Arhgef10, Rho guanine nucleotide exchange factor 10 in Mus musculus

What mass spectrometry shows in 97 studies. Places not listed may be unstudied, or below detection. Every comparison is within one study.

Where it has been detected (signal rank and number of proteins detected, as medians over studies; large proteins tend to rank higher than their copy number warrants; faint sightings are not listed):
- peripheral nerve | #1200 of 2900 (1 study)
- sciatic nerve | #1800 of 5500 (6 studies, 730 to 2500)
- cortical astrocytes | #2200 of 6500 (1 study)
- forebrain | #2500 of 7600 (1 study)
- thalamus | #2700 of 8800 (1 study)
- spinal cord | #2000 of 3500 (3 studies, 1600 to 2600)
- glomeruli | #3400 of 9700 (1 study)
- brainstem | #2500 of 5000 (2 studies, 2000 to 3100)
- podocytes | #3300 of 7400 (1 study)
- fibroblasts | #3400 of 7900 (1 study)
- femur | #3100 of 6200 (1 study)
- GT1-7 cells | #2400 of 3700 (1 study)
- dorsal root ganglion | #3500 of 7900 (3 studies, 1200 to 3700)
- hippocampus | #2900 of 5200 (3 studies, 2400 to 3300)
- NIH-3T3 cells | #3100 of 5700 (3 studies, 2700 to 3800)
- thoracic aorta | #3600 of 7900 (1 study)
- nucleus pulposus | #2700 of 4300 (1 study)
- embryo head | #3700 of 7400 (1 study)
- brain | #3600 of 6900 (11 studies, middle half 3300 to 4200)
- embryonic fibroblasts | #3600 of 6800 (8 studies, middle half 2900 to 4500)
- corpus callosum | #3200 of 5100 (2 studies, 2300 to 4000)
- kidney glomerulus | #4200 of 8800 (1 study)
- iKras PDAC cells | #3200 of 5100 (1 study)
- glomerulus | #3700 of 6300 (3 studies, 3100 to 4800)
- astrocytes | #3700 of 6200 (1 study)
- lung | #4300 of 8200 (6 studies, 1700 to 5600)
- B16-F10 cells | #4100 of 7400 (1 study)
- calvarial osteoblasts | #3300 of 4800 (1 study)
- retina | #4200 of 7500 (2 studies, 3900 to 4500)
- brown adipose tissue | #3900 of 6600 (2 studies, 2800 to 5100)
- C2C12 cells | #4100 of 7200 (1 study)
- gonadal white adipocytes | #4300 of 7600 (1 study)
- pelvis | #3800 of 6100 (1 study)
- MH22a cells | #3900 of 6300 (1 study)
- striatum | #4400 of 7800 (3 studies, 2500 to 4500)
- round spermatids | #4200 of 7000 (1 study)
- skin fibroblasts | #3700 of 5400 (1 study)
- N9 microglia | #4000 of 6300 (1 study)
- cerebral cortex | #4500 of 7600 (2 studies, 4300 to 4700)
- visceral adipose tissue | #4800 of 8700 (1 study)
- subcutaneous adipose tissue | #4800 of 8700 (1 study)
- forearm bone | #4200 of 6400 (1 study)
- testis | #4600 of 7800 (4 studies, 2500 to 5300)
- cerebellum | #4500 of 6900 (3 studies, 3300 to 4700)
- NSC-34 cells | #4300 of 6300 (1 study)
- lung fibroblasts | #4700 of 7100 (1 study)
- kidney | #5200 of 8700 (2 studies, 4700 to 5700)
- liver sinusoidal endothelial cells | #4500 of 6500 (1 study)
- MIN6 cells | #5300 of 8300 (1 study)
- liver | #6100 of 11000 (1 study)

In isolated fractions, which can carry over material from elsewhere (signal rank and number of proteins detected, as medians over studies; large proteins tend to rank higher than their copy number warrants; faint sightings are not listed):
- spinal cord, insoluble fraction | #970 of 3800 (1 study)

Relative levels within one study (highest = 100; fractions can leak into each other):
- brain 100, kidney 45, liver 38
- sciatic nerve 100, dorsal root ganglion 47, dorsal spinal cord 40, paw skin 13

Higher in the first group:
- whole aorta of Srf-floxed mice treated with tamoxifen | smooth muscle Srf knockout vs Cre-negative control | 2.2x (n=6)
- interscapular brown adipose tissue of mice | high-fat diet vs normal chow diet | 1.5x (n=4)
- C2C12 mouse myotubes | sorafenib vs DMSO | 7.4x (n=3)
- mouse EPP2 pancreatic cancer cells with doxycycline-induced Cas9 | Ctu1 knockout vs control, both with 50 nM rapamycin | 1.8x (n=5)
- mouse EPP2 pancreatic cancer cells with doxycycline-induced Cas9 | 50 nM rapamycin (40 h) vs DMSO in Ctu1 knockout cells | 2x (n=5)
- mouse EPP2 pancreatic cancer cells with doxycycline-induced Cas9 | 50 nM rapamycin (40 h) vs DMSO in Elp3 knockout cells | 2x (n=5)

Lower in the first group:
- mouse embryonic fibroblasts and early iPSC colonies during reprogramming with Yamanaka factors | CYLD-deficient vs wild-type, day 3 of reprogramming | 1.6x (n=3)
- mouse embryonic fibroblasts and early iPSC colonies during reprogramming with Yamanaka factors | day 3 vs day 0 of reprogramming, wild-type | 1.7x (n=3)
- immortalized mouse embryonic fibroblasts | Lonp1 siRNA knockdown (48 h) vs non-targeting siRNA | quantified only in control (n=3)
- kidney of C57BL/6J mice | 4 weeks vs 1 week of age | 1.9x (n=10)
- mouse embryonic fibroblast (MEF) cells | osmotic stress (sucrose 450 mosm/L, 24 h) vs control medium, both Bpgm knockdown | 2.5x (n=5)
- MutuDC dendritic cell line from mouse | CpG vs mock | 5.3x (n=3)

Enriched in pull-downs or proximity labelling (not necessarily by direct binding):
- pull-downs with biotinylated peptides from sciatic nerve axoplasm of mice | R3 peptide pull-down vs A3 control peptide pull-down | 4.5x (n=3)
- pull-downs with biotinylated peptides from sciatic nerve axoplasm of mice | R4 peptide pull-down vs N4 control peptide pull-down | 7.6x (n=3)

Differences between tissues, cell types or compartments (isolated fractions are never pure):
- Mus musculus | kidney vs brain | 2.3x lower (n=2)
- Mus musculus | liver vs brain | 2.7x lower (n=2)

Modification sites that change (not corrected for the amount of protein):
- S107 and/or S108 phosphorylation (Q8C033): mouse embryonic stem cells (E14TG2a) differentiated towards epiblast-like cells | 72 h of epiblast-like cell induction vs untreated | 3.1x higher (n=4)
- S1207 phosphorylation (Q8C033): mouse 3T3-L1 adipocytes differentiated in culture | dexamethasone vs untreated, both insulin-stimulated | 4.8x lower (n=4)
- S1207 phosphorylation (Q8C033): mouse 3T3-L1 adipocytes differentiated in culture | dexamethasone vs untreated, both unstimulated | 5.4x lower (n=4)
- S1210 phosphorylation (Q8C033): mouse 3T3-L1 adipocytes differentiated in culture | dexamethasone vs untreated, both insulin-stimulated | 4.5x lower (n=4)
- S1210 phosphorylation (Q8C033): mouse 3T3-L1 adipocytes differentiated in culture | dexamethasone vs untreated, both unstimulated | 5.1x lower (n=4)
- S1212 phosphorylation (Q8C033): hippocampus of adult male C57BL/6N mice | pilocarpine-induced status epilepticus vs mock treatment, both 4 h after, diazepam given to both | 1.5x higher (n=4)
- S1276 phosphorylation (Q8C033): ULK1/ULK2 double knockout mouse embryonic fibroblasts | HBSS starvation (1 h) vs fed DMEM, in ULK1-re-expressing cells | 1.8x higher (n=5)
- S34 phosphorylation (Q8C033): mouse 3T3-L1 adipocytes differentiated in culture | dexamethasone vs untreated, both insulin-stimulated | 2.3x lower (n=4)
- S34 phosphorylation (Q8C033): mouse 3T3-L1 adipocytes differentiated in culture | dexamethasone vs untreated, both unstimulated | 1.9x lower (n=4)
- S34 phosphorylation (Q8C033): mouse NIH3T3 cell clones stably expressing human Erk1 | day 3 vs day 1 after plating, Erk1 R84H | 2.8x higher (n=3)
- S355 phosphorylation (Q8C033): mouse NIH3T3 cell clones stably expressing human Erk1 | day 3 vs day 1 after plating, Erk1 R84H | 2.8x lower (n=3)
- S355 phosphorylation (Q8C033): mouse NIH3T3 cell clones stably expressing human Erk1 | BVD-523 vs no inhibitor, Erk1 R84S, day 3 | 2.2x lower (n=3)
- S7 phosphorylation (Q8C033): mouse 3T3-L1 adipocytes differentiated in culture | dexamethasone vs untreated, both insulin-stimulated | 2.5x lower (n=4)
- S7 phosphorylation (Q8C033): mouse 3T3-L1 adipocytes differentiated in culture | dexamethasone vs untreated, both unstimulated | 2.7x lower (n=4)